## surE – 5'-nucleotidase SurE, Zymomonas mobilis [Q5NNV1]

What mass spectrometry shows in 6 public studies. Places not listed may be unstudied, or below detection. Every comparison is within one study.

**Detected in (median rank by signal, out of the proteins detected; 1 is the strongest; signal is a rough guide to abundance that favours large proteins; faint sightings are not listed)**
• cultured cells — rank 380 of 1500 (6 studies, 310 to 600)

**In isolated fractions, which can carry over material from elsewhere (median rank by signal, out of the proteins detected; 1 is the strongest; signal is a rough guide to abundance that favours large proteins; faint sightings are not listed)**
• cultured cells, culture medium — rank 290 of 1200 (1 study)

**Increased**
• 50% hydrolysate vs minimal medium [Zymomonas mobilis ZM4 cultures grown anaerobically]: 1.5× (n=3)
• 100% hydrolysate vs minimal medium [Zymomonas mobilis ZM4 cultures grown anaerobically]: 1.8× (n=3)

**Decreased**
• cellobiose-adapted growth vs glucose growth [extracellular fraction (culture supernatant) of Zymomonas mobilis ZM4 expressing Caulobacter crescentus glycosyl hydrolase GH3]: 2.2× (n=3)
• 0.15 M isobutanol vs untreated minimal medium [Zymomonas mobilis ZM4 cultures grown anaerobically]: 1.5× (n=4)